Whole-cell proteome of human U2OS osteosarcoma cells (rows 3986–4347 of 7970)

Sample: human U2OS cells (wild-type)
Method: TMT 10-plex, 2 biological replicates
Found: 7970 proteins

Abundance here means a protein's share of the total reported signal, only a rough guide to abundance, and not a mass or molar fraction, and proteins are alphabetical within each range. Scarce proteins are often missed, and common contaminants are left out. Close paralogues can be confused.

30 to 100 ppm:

| Symbol | Protein |
| --- | --- |
| ACSF2 | Medium-chain acyl-CoA ligase ACSF2, mitochondrial |
| ACSF3 | Malonate--CoA ligase ACSF3, mitochondrial |
| ACTR8 | Actin-related protein 8 |
| ADD2 | Beta-adducin |
| AFG2B | ATPase family gene 2 protein homolog B |
| AFTPH | Aftiphilin |
| AGA | N(4)-(beta-N-acetylglucosaminyl)-L-asparaginase |
| AJUBA | LIM domain-containing protein ajuba |
| AKAP13 | A-kinase anchor protein 13 |
| AKT1S1 | Proline-rich AKT1 substrate 1 |
| APBB1 | Amyloid beta precursor protein binding family B member 1 |
| ARB2A | Cotranscriptional regulator ARB2A |
| ARHGAP35 | Rho GTPase-activating protein 35 |
| ARL6IP1 | ADP-ribosylation factor-like protein 6-interacting protein 1 |
| ARMC6 | Armadillo repeat-containing protein 6 |
| ARMCX1 | Armadillo repeat-containing X-linked protein 1 |
| ARPP19 | cAMP-regulated phosphoprotein 19 |
| ASDURF | ASNSD1 upstream open reading frame protein |
| ASF1A | Histone chaperone ASF1A |
| ATE1 | Arginyl-tRNA--protein transferase 1 |
| ATF7IP | Activating transcription factor 7-interacting protein 1 |
| ATP13A3 | Polyamine-transporting ATPase 13A3 |
| ATP7A | Copper-transporting ATPase 1 |
| ATRN | Attractin |
| AUH | Methylglutaconyl-CoA hydratase, mitochondrial |
| B2M | Beta-2-microglobulin |
| BACH1 | Transcription regulator protein BACH1 |
| BAG1 | BAG family molecular chaperone regulator 1 |
| BBX | HMG box transcription factor BBX |
| BCAP29 | B-cell receptor-associated protein 29 |
| BCKDK | Branched-chain alpha-ketoacid dehydrogenase kinase |
| BCOR | BCL-6 corepressor |
| BNIP1 | Vesicle transport protein SEC20 |
| BORCS5 | BLOC-1-related complex subunit 5 |
| BRCC3 | Lys-63-specific deubiquitinase BRCC36 |
| C15orf40 | UPF0235 protein C15orf40 |
| C17orf75 | Protein Njmu-R1 |
| C1GALT1C1 | C1GALT1-specific chaperone 1 |
| C2CD5 | C2 domain-containing protein 5 |
| CAMK1 | Calcium/calmodulin-dependent protein kinase type 1 |
| CAPN7 | Calpain-7 |
| CARHSP1 | Calcium-regulated heat-stable protein 1 |
| CASP3 | Caspase-3 |
| CBLL1 | E3 ubiquitin-protein ligase Hakai |
| CCDC25 | Coiled-coil domain-containing protein 25 |
| CCDC85C | Coiled-coil domain-containing protein 85C |
| CCDC97 | Coiled-coil domain-containing protein 97 |
| CCS | Copper chaperone for superoxide dismutase |
| CDCA7L | Cell division cycle-associated 7-like protein |
| CDK5 | Cyclin-dependent kinase 5 |
| CDK5RAP2 | CDK5 regulatory subunit-associated protein 2 |
| CDYL | Chromodomain Y-like protein |
| CEBPB | CCAAT/enhancer-binding protein beta |
| CENPB | Major centromere autoantigen B |
| CEP192 | Centrosomal protein of 192 kDa |
| CEP250 | Centrosome-associated protein CEP250 |
| CEP43 | Centrosomal protein 43 |
| CEP85 | Centrosomal protein of 85 kDa |
| CERT1 | Ceramide transfer protein |
| CFAP298 | Cilia- and flagella-associated protein 298 |
| CGGBP1 | CGG triplet repeat-binding protein 1 |
| CHMP4A | Charged multivesicular body protein 4a |
| CMC2 | COX assembly mitochondrial protein 2 homolog |
| CNOT2 | CCR4-NOT transcription complex subunit 2 |
| COG8 | Conserved oligomeric Golgi complex subunit 8 |
| COPS7A | COP9 signalosome complex subunit 7a |
| COQ6 | Ubiquinone biosynthesis monooxygenase COQ6, mitochondrial |
| COX16 | Cytochrome c oxidase assembly protein COX16 homolog, mitochondrial |
| COX17 | Cytochrome c oxidase copper chaperone |
| CRABP2 | Cellular retinoic acid-binding protein 2 |
| CRMP1 | Dihydropyrimidinase-related protein 1 |
| CRYZL1 | Quinone oxidoreductase-like protein 1 |
| DAPK3 | Death-associated protein kinase 3 |
| DAXX | Death domain-associated protein 6 |
| DCAF6 | DDB1- and CUL4-associated factor 6 |
| DCTPP1 | dCTP pyrophosphatase 1 |
| DDX43 | Probable ATP-dependent RNA helicase DDX43 |
| DERA | Deoxyribose-phosphate aldolase |
| DESI2 | Deubiquitinase DESI2 |
| DGKA | Diacylglycerol kinase alpha |
| DNA2 | DNA replication ATP-dependent helicase/nuclease DNA2 |
| DNAJB2 | DnaJ homolog subfamily B member 2 |
| DNPH1 | 5-hydroxymethyl-dUMP N-hydrolase |
| DOCK5 | Dedicator of cytokinesis protein 5 |
| DPH5 | Diphthine methyl ester synthase |
| DPP7 | Dipeptidyl peptidase 2 |
| DPYSL5 | Dihydropyrimidinase-related protein 5 |
| DTL | Denticleless protein homolog |
| EIPR1 | EARP and GARP complex-interacting protein 1 |
| ELMOD2 | ELMO domain-containing protein 2 |
| ELP4 | Elongator complex protein 4 |
| ELP5 | Elongator complex protein 5 |
| EMC10 | ER membrane protein complex subunit 10 |
| ENDOD1 | Endonuclease domain-containing 1 protein |
| ERGIC2 | Endoplasmic reticulum-Golgi intermediate compartment protein 2 |
| ERMP1 | Endoplasmic reticulum metallopeptidase 1 |
| ESCO2 | N-acetyltransferase ESCO2 |
| EXOC6 | Exocyst complex component 6 |
| EXTL2 | Exostosin-like 2 |
| EYA3 | Protein phosphatase EYA3 |
| FADD | FAS-associated death domain protein |
| FAM111A | Serine protease FAM111A |
| FAM83D | Protein FAM83D |
| FAM83G | Protein FAM83G |
| FBLL1 | RNA 2'-O-methyltransferase FBLL1 |
| FBXL18 | F-box/LRR-repeat protein 18 |
| FEM1B | Protein fem-1 homolog B |
| FKBP1A | Peptidyl-prolyl cis-trans isomerase FKBP1A |
| FOSL1 | Fos-related antigen 1 |
| FOXP4 | Forkhead box protein P4 |
| FRA10AC1 | Protein FRA10AC1 |
| GATB | Glutamyl-tRNA(Gln) amidotransferase subunit B, mitochondrial |
| GCA | Grancalcin |
| GET4 | Golgi to ER traffic protein 4 homolog |
| GFER | FAD-linked sulfhydryl oxidase ALR |
| GGA2 | ADP-ribosylation factor-binding protein GGA2 |
| GGCX | Vitamin K-dependent gamma-carboxylase |
| GIT1 | ARF GTPase-activating protein GIT1 |
| GLCE | D-glucuronyl C5-epimerase |
| GMDS | GDP-mannose 4,6 dehydratase |
| GOLPH3L | Golgi phosphoprotein 3-like |
| GOLT1B | Vesicle transport protein GOT1B |
| GON7 | EKC/KEOPS complex subunit GON7 |
| GPAT4 | Glycerol-3-phosphate acyltransferase 4 |
| GPC6 | Glypican-6 |
| GPD1L | Glycerol-3-phosphate dehydrogenase 1-like protein |
| GPX1 | Glutathione peroxidase 1 |
| GSE1 | Genetic suppressor element 1 |
| GUSB | Beta-glucuronidase |
| H1-1 | Histone H1.1 |
| H1-10 | Histone H1.10 |
| HACL1 | 2-hydroxyacyl-CoA lyase 1 |
| HDAC6 | Protein deacetylase HDAC6 |
| HDAC8 | Histone deacetylase 8 |
| HECTD3 | E3 ubiquitin-protein ligase HECTD3 |
| HIKESHI | Protein Hikeshi |
| HJURP | Holliday junction recognition protein |
| HOMER3 | Homer protein homolog 3 |
| HS1BP3 | HCLS1-binding protein 3 |
| HS2ST1 | Heparan sulfate 2-O-sulfotransferase 1 |
| IAH1 | Isoamyl acetate-hydrolyzing esterase 1 homolog |
| IGSF3 | Immunoglobulin superfamily member 3 |
| IKBKB | Inhibitor of nuclear factor kappa-B kinase subunit beta |
| ING5 | Inhibitor of growth protein 5 |
| INPP5K | Inositol polyphosphate 5-phosphatase K |
| INTS2 | Integrator complex subunit 2 |
| ISCU | Iron-sulfur cluster assembly enzyme ISCU |
| JAGN1 | Protein jagunal homolog 1 |
| KAT8 | Histone acetyltransferase KAT8 |
| KATNB1 | Katanin p80 WD40 repeat-containing subunit B1 |
| KCMF1 | E3 ubiquitin-protein ligase KCMF1 |
| KDM4A | Lysine-specific demethylase 4A |
| KLHL18 | Kelch-like protein 18 |
| KLHL7 | Kelch-like protein 7 |
| KYAT3 | Kynurenine--oxoglutarate transaminase 3 |
| LAYN | Layilin |
| LONP2 | Lon protease homolog 2, peroxisomal |
| LRCH3 | DISP complex protein LRCH3 |
| LYSMD2 | LysM and putative peptidoglycan-binding domain-containing protein 2 |
| MAEA | E3 ubiquitin-protein transferase MAEA |
| MAGEA11 | Melanoma-associated antigen 11 |
| MAP2 | Microtubule-associated protein 2 |
| MAP2K7 | Dual specificity mitogen-activated protein kinase kinase 7 |
| MAP4K5 | Mitogen-activated protein kinase kinase kinase kinase 5 |
| MAPKAPK2 | MAP kinase-activated protein kinase 2 |
| MCRIP1 | Mapk-regulated corepressor-interacting protein 1 |
| MEAF6 | Chromatin modification-related protein MEAF6 |
| MEAK7 | MTOR-associated protein MEAK7 |
| MED18 | Mediator of RNA polymerase II transcription subunit 18 |
| MED8 | Mediator of RNA polymerase II transcription subunit 8 |
| METTL1 | tRNA (guanine-N(7)-)-methyltransferase |
| METTL16 | RNA N(6)-adenosine-methyltransferase METTL16 |
| METTL5 | rRNA N(6)-adenosine-methyltransferase METTL5 |
| MGAT5 | Alpha-1,6-mannosylglycoprotein 6-beta-N-acetylglucosaminyltransferase A |
| MINDY3 | Ubiquitin carboxyl-terminal hydrolase MINDY-3 |
| MOB1A | MOB kinase activator 1A |
| MPI | Mannose-6-phosphate isomerase |
| MRPL55 | Large ribosomal subunit protein mL55 |
| MRPL57 | Large ribosomal subunit protein mL63 |
| MRPS11 | Small ribosomal subunit protein uS11m |
| MTMR14 | Phosphatidylinositol-3,5-bisphosphate 3-phosphatase MTMR14 |
| MTMR2 | Phosphatidylinositol-3,5-bisphosphate 3-phosphatase MTMR2 |
| MYBL2 | Myb-related protein B |
| MYO18B | Unconventional myosin-XVIIIb |
| MYO1E | Unconventional myosin-Ie |
| NAF1 | H/ACA ribonucleoprotein complex non-core subunit NAF1 |
| NBEAL2 | Neurobeachin-like protein 2 |
| NCKIPSD | NCK-interacting protein with SH3 domain |
| NDN | Necdin |
| NDUFA11 | NADH dehydrogenase [ubiquinone] 1 alpha subcomplex subunit 11 |
| NDUFB5 | NADH dehydrogenase [ubiquinone] 1 beta subcomplex subunit 5, mitochondrial |
| NDUFB8 | NADH dehydrogenase [ubiquinone] 1 beta subcomplex subunit 8, mitochondrial |
| NDUFC2/NDUFC2-KCTD14 | NADH dehydrogenase [ubiquinone] 1 subunit C2 |
| NDUFS5 | NADH dehydrogenase [ubiquinone] iron-sulfur protein 5 |
| NECAP2 | Adaptin ear-binding coat-associated protein 2 |
| NEFL | Neurofilament light polypeptide |
| NFKBIB | NF-kappa-B inhibitor beta |
| NFXL1 | NF-X1-type zinc finger protein NFXL1 |
| NHEJ1 | Non-homologous end-joining factor 1 |
| NKAPD1 | Uncharacterized protein NKAPD1 |
| NME3 | Nucleoside diphosphate kinase 3 |
| NMNAT1 | Nicotinamide/nicotinic acid mononucleotide adenylyltransferase 1 |
| NOP10 | H/ACA ribonucleoprotein complex subunit 3 |
| NOP9 | Nucleolar protein 9 |
| NSD1 | Histone-lysine N-methyltransferase, H3 lysine-36 specific |
| NSD3 | Histone-lysine N-methyltransferase NSD3 |
| NSMCE3 | Non-structural maintenance of chromosomes element 3 homolog |
| NUDCD3 | NudC domain-containing protein 3 |
| NUDT1 | Oxidized purine nucleoside triphosphate hydrolase |
| NXT2 | NTF2-related export protein 2 |
| OARD1 | ADP-ribose glycohydrolase OARD1 |
| OPLAH | 5-oxoprolinase |
| PAFAH1B2 | Platelet-activating factor acetylhydrolase IB subunit alpha2 |
| PAK4 | Serine/threonine-protein kinase PAK 4 |
| PALD1 | Paladin |
| PANK4 | 4'-phosphopantetheine phosphatase |
| PARG | Poly(ADP-ribose) glycohydrolase |
| PATJ | InaD-like protein |
| PCNT | Pericentrin |
| PDCD4 | Programmed cell death protein 4 |
| PDF | Peptide deformylase, mitochondrial |
| PDLIM3 | PDZ and LIM domain protein 3 |
| PEX3 | Peroxisomal biogenesis factor 3 |
| PHKA1 | Phosphorylase b kinase regulatory subunit alpha, skeletal muscle isoform |
| PHKB | Phosphorylase b kinase regulatory subunit beta |
| PHPT1 | 14 kDa phosphohistidine phosphatase |
| PI4KB | Phosphatidylinositol 4-kinase beta |
| PIN4 | Peptidyl-prolyl cis-trans isomerase NIMA-interacting 4 |
| PINX1 | PIN2/TERF1-interacting telomerase inhibitor 1 |
| PLEKHA7 | Pleckstrin homology domain-containing family A member 7 |
| PMS1 | PMS1 protein homolog 1 |
| POGLUT2 | Protein O-glucosyltransferase 2 |
| POLG2 | DNA polymerase subunit gamma-2 |
| POLR2I | DNA-directed RNA polymerase II subunit RPB9 |
| POLR2K | DNA-directed RNA polymerases I, II, and III subunit RPABC4 |
| POLR2M | DNA-directed RNA polymerase II subunit GRINL1A |
| PPIC | Peptidyl-prolyl cis-trans isomerase C |
| PPP1CC | Serine/threonine-protein phosphatase PP1-gamma catalytic subunit |
| PPP3CB | Serine/threonine-protein phosphatase 2B catalytic subunit beta isoform |
| PRKAB2 | 5'-AMP-activated protein kinase subunit beta-2 |
| PRKACA | cAMP-dependent protein kinase catalytic subunit alpha |
| PRORP | Mitochondrial ribonuclease P catalytic subunit |
| PSMD9 | 26S proteasome non-ATPase regulatory subunit 9 |
| PTBP2 | Polypyrimidine tract-binding protein 2 |
| PTGR1 | Prostaglandin reductase 1 |
| PUS7L | Pseudouridylate synthase PUS7L |
| QTRT2 | Queuine tRNA-ribosyltransferase accessory subunit 2 |
| RAB12 | Ras-related protein Rab-12 |
| RABEP1 | Rab GTPase-binding effector protein 1 |
| RABEP2 | Rab GTPase-binding effector protein 2 |
| RABL6 | Rab-like protein 6 |
| RAP2C | Ras-related protein Rap-2c |
| RASA4/RASA4B | Ras GTPase-activating protein 4 |
| RBBP9 | Serine hydrolase RBBP9 |
| RBM15B | Putative RNA-binding protein 15B |
| RBMS1 | RNA-binding motif, single-stranded-interacting protein 1 |
| RFK | Riboflavin kinase |
| RFT1 | Man(5)GlcNAc(2)-PP-dolichol translocation protein RFT1 |
| RFTN1 | Raftlin |
| RHOC | Rho-related GTP-binding protein RhoC |
| RHOF | Rho-related GTP-binding protein RhoF |
| RHOT1 | Mitochondrial Rho GTPase 1 |
| RIPOR1 | Rho family-interacting cell polarization regulator 1 |
| RMI1 | RecQ-mediated genome instability protein 1 |
| RNASEH2B | Ribonuclease H2 subunit B |
| RNASEH2C | Ribonuclease H2 subunit C |
| RNF114 | E3 ubiquitin-protein ligase RNF114 |
| RNF220 | E3 ubiquitin-protein ligase RNF220 |
| RPAP1 | RNA polymerase II-associated protein 1 |
| RRAGC/RRAGD | Ras-related GTP-binding protein C |
| RRP7A | Ribosomal RNA-processing protein 7 homolog A |
| RSPRY1 | RING finger and SPRY domain-containing protein 1 |
| RTN3 | Reticulon-3 |
| RTTN | Rotatin |
| RUFY3 | Protein RUFY3 |
| RUNX1 | Runt-related transcription factor 1 |
| RYBP | RING1 and YY1-binding protein |
| SAMD4B | Protein Smaug homolog 2 |
| SASS6 | Spindle assembly abnormal protein 6 homolog |
| SERPINE1 | Plasminogen activator inhibitor 1 |
| SETMAR | Histone-lysine N-methyltransferase SETMAR |
| SGF29 | SAGA-associated factor 29 |
| SHOC2 | Leucine-rich repeat protein SHOC-2 |
| SLC20A1 | Sodium-dependent phosphate transporter 1 |
| SLC35A4 | SLC35A4 upstream open reading frame protein |
| SLC35F2 | Solute carrier family 35 member F2 |
| SLC38A2 | Sodium-coupled neutral amino acid symporter 2 |
| SMC5 | Structural maintenance of chromosomes protein 5 |
| SNX4 | Sorting nexin-4 |
| SORBS3 | Vinexin |
| SP1 | Transcription factor Sp1 |
| SPATS2 | Spermatogenesis-associated serine-rich protein 2 |
| SPRYD7 | SPRY domain-containing protein 7 |
| SRXN1 | Sulfiredoxin-1 |
| STEEP1 | STING ER exit protein |
| STIM1 | Stromal interaction molecule 1 |
| STX12 | Syntaxin-12 |
| SUPT4H1 | Transcription elongation factor SPT4 |
| SUV39H2 | Histone-lysine N-methyltransferase SUV39H2 |
| SYNJ2BP | Synaptojanin-2-binding protein |
| SYPL1 | Synaptophysin-like protein 1 |
| TAF10 | Transcription initiation factor TFIID subunit 10 |
| TAF6L | TAF6-like RNA polymerase II p300/CBP-associated factor-associated factor 65 kDa subunit 6L |
| TAMM41 | Phosphatidate cytidylyltransferase, mitochondrial |
| TANC1 | Protein TANC1 |
| TAX1BP3 | Tax1-binding protein 3 |
| TBL1X | F-box-like/WD repeat-containing protein TBL1X |
| TGS1 | Trimethylguanosine synthase |
| THEM4 | Acyl-coenzyme A thioesterase THEM4 |
| THG1L | Probable tRNA(His) guanylyltransferase |
| TMEM201 | Transmembrane protein 201 |
| TMEM205 | Transmembrane protein 205 |
| TRAF2 | TNF receptor-associated factor 2 |
| TRAF7 | E3 ubiquitin-protein ligase TRAF7 |
| TRAPPC8 | Trafficking protein particle complex subunit 8 |
| TRIAP1 | TP53-regulated inhibitor of apoptosis 1 |
| TRIM27 | Zinc finger protein RFP |
| TRIOBP | TRIO and F-actin-binding protein |
| TRPS1 | Zinc finger transcription factor Trps1 |
| TSC2 | Tuberin |
| TSPYL1 | Testis-specific Y-encoded-like protein 1 |
| TTF1 | Transcription termination factor 1 |
| TTK | Dual specificity protein kinase TTK |
| UBAC2 | Ubiquitin-associated domain-containing protein 2 |
| UBE2G1 | Ubiquitin-conjugating enzyme E2 G1 |
| UBE2G2 | Ubiquitin-conjugating enzyme E2 G2 |
| UBL5 | Ubiquitin-like protein 5 |
| UBQLN2 | Ubiquilin-2 |
| UGGT2 | UDP-glucose:glycoprotein glucosyltransferase 2 |
| UGT8 | 2-hydroxyacylsphingosine 1-beta-galactosyltransferase |
| UQCRQ | Cytochrome b-c1 complex subunit 8 |
| USP13 | Ubiquitin carboxyl-terminal hydrolase 13 |
| USP32 | Ubiquitin carboxyl-terminal hydrolase 32 |
| UTP11 | Probable U3 small nucleolar RNA-associated protein 11 |
| VPS13B | Intermembrane lipid transfer protein VPS13B |
| VPS18 | Vacuolar protein sorting-associated protein 18 homolog |
| VPS25 | Vacuolar protein-sorting-associated protein 25 |
| VPS26C | Vacuolar protein sorting-associated protein 26C |
| VPS51 | Vacuolar protein sorting-associated protein 51 homolog |
| VPS52 | Vacuolar protein sorting-associated protein 52 homolog |
| VRK1 | Serine/threonine-protein kinase VRK1 |
| WASL | Actin nucleation-promoting factor WASL |
| WBP4 | WW domain-binding protein 4 |
| WDR19 | WD repeat-containing protein 19 |
| WDR45B | WD repeat domain phosphoinositide-interacting protein 3 |
| WDR46 | WD repeat-containing protein 46 |
| WWP2 | NEDD4-like E3 ubiquitin-protein ligase WWP2 |
| XIAP | E3 ubiquitin-protein ligase XIAP |
| XPNPEP3 | Xaa-Pro aminopeptidase 3 |
| XRCC4 | DNA repair protein XRCC4 |
| YIPF3 | Protein YIPF3 |
| YY1 | Transcriptional repressor protein YY1 |
| ZCCHC17 | Zinc finger CCHC domain-containing protein 17 |
| ZCCHC3 | Zinc finger CCHC domain-containing protein 3 |
| ZEB1 | Zinc finger E-box-binding homeobox 1 |
| ZFC3H1 | Zinc finger C3H1 domain-containing protein |
| ZFHX3 | Zinc finger homeobox protein 3 |
| ZFYVE26 | Zinc finger FYVE domain-containing protein 26 |
| ZMAT2 | Zinc finger matrin-type protein 2 |
| ZNF644 | Zinc finger protein 644 |
| ZNF830 | Zinc finger protein 830 |
| ZNG1A/ZNG1B | Zinc-regulated GTPase metalloprotein activator 1A |